**SAC7 (GTPase-activating protein SAC7) in Saccharomyces cerevisiae**

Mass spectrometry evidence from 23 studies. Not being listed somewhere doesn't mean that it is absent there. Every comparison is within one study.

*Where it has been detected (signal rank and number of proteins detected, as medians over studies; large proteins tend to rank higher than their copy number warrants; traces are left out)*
- cultured cells | #2000 of 4000 (14 studies, middle half 1700 to 2400)

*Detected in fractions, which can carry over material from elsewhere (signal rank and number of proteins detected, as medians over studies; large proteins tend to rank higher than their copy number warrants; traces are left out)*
- cultured cells, chromatin | #1100 of 4300 (2 studies, 920 to 1200)

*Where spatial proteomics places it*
- cytosol | yeast cells

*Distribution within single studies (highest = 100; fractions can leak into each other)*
- fractions of cultured cells: ER membranes, Rtn1 immunoisolation 100, crude membranes 62, carbonate-washed membranes 41, whole 39

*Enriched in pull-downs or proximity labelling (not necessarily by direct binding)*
- pull-downs with DNA baits from soluble protein extracts of wild-type Saccharomyces cerevisiae cells; telomeric DNA bait vs control DNA bait pull-down: 8.3× (n=4)
- pull-downs with DNA baits from soluble protein extracts of telomerase-negative (tlc1) Saccharomyces cerevisiae cells at senescence; telomeric DNA bait vs control DNA bait pull-down: 12× (n=4)
- GFP-Trap pull-downs from baker's yeast cells; Pwp2-GFP pull-down vs GFP alone, both with b2-DHFR clogger induced: 2.1× (n=4)

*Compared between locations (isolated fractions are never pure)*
- Saccharomyces cerevisiae cells expressing Elo3 bait grown in SCD complete medium; Elo3-isolated ER membranes vs whole cell lysate: 1.7× higher (n=3)
- Saccharomyces cerevisiae cells expressing Rtn1 bait grown in SCD complete medium; Rtn1-isolated ER membranes vs whole cell lysate: 1.6× higher (n=3)

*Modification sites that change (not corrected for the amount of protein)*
- S16 phosphorylation (P17121): W303 Saccharomyces cerevisiae cells synchronized in G1 with alpha factor and released; nocodazole mitotic arrest (90 min) vs early S-phase (30 min) after release from G1: 1.5× higher (n=3)
- S16 phosphorylation (P17121): Saccharomyces cerevisiae BY4741 cells; starvation vs exponential growth: 15× lower (n=2)
- S35 phosphorylation (P17121): Saccharomyces cerevisiae wild-type cells grown in synthetic dextrose complete medium; nitrogen starvation vs exponential growth, wild type: 1.5× higher (n=6)
- S37 phosphorylation (P17121): Saccharomyces cerevisiae cells grown in SD medium; 8 days of starvation vs exponential growth, both untreated: 4.1× lower (n=3)
- S409 phosphorylation (P17121): Saccharomyces cerevisiae wild-type cells grown in synthetic dextrose complete medium; nitrogen starvation vs exponential growth, wild type: 9.1× higher (n=6)
- S432 phosphorylation (P17121): Saccharomyces cerevisiae wild-type cells grown in synthetic dextrose complete medium; nitrogen starvation vs exponential growth, wild type: 1.9× lower (n=6)
- S435 phosphorylation (P17121): Saccharomyces cerevisiae BY4741 cells; starvation vs exponential growth: 1.9× lower (n=2)
- S440 phosphorylation (P17121): Saccharomyces cerevisiae wild-type cells grown in synthetic dextrose complete medium; nitrogen starvation vs exponential growth, wild type: 7.1× lower (n=6)
- S441 phosphorylation (P17121): Saccharomyces cerevisiae cells grown in synthetic dextrose complete medium; rapamycin for 1 h vs untreated, in npr1 deletion cells: 5.3× lower (n=3)
- S460 phosphorylation (P17121): Saccharomyces cerevisiae wild-type cells grown in synthetic dextrose complete medium; nitrogen starvation vs exponential growth, wild type: 3.8× higher (n=6)
- S465 phosphorylation (P17121): Saccharomyces cerevisiae cells grown in synthetic dextrose complete medium; rapamycin for 1 h vs untreated, in npr1 deletion cells: 2.3× lower (n=3)
- S465 phosphorylation (P17121): Saccharomyces cerevisiae wild-type cells grown in synthetic dextrose complete medium; nitrogen starvation vs exponential growth, wild type: 4.9× lower (n=6)
- S491 phosphorylation (P17121): W303 Saccharomyces cerevisiae cells synchronized in G1 with alpha factor and released; nocodazole mitotic arrest (90 min) vs early S-phase (30 min) after release from G1: 1.4× higher (n=3)
- S491 phosphorylation (P17121): Saccharomyces cerevisiae cells grown in SD medium; 8 days of starvation vs exponential growth, both untreated: 5.8× lower (n=3)
- S491 phosphorylation (P17121): Saccharomyces cerevisiae BY4741 cells; starvation vs exponential growth: 3.9× lower (n=2)
- S646 phosphorylation (P17121): Saccharomyces cerevisiae wild-type cells grown in synthetic dextrose complete medium; nitrogen starvation vs exponential growth, wild type: 1.6× higher (n=6)
- S648 phosphorylation (P17121): Saccharomyces cerevisiae wild-type cells grown in synthetic dextrose complete medium; nitrogen starvation vs exponential growth, wild type: 2.3× higher (n=6)
- S650 phosphorylation (P17121): Saccharomyces cerevisiae cells grown in synthetic dextrose complete medium; rapamycin for 1 h vs untreated, in npr1 deletion cells: 2.3× higher (n=3)
- S650 phosphorylation (P17121): Saccharomyces cerevisiae wild-type cells grown in synthetic dextrose complete medium; nitrogen starvation vs exponential growth, wild type: 1.6× higher (n=6)
- S99 phosphorylation (P17121): Saccharomyces cerevisiae BY4741 cells; starvation vs exponential growth: quantified only in Exponential (n=2)
- T458 phosphorylation (P17121): Saccharomyces cerevisiae cells grown in synthetic dextrose complete medium; rapamycin for 1 h vs untreated, in npr1 deletion cells: 1.6× higher (n=3)
- T464 phosphorylation (P17121): Saccharomyces cerevisiae wild-type cells grown in synthetic dextrose complete medium; nitrogen starvation vs exponential growth, wild type: 3.3× lower (n=6)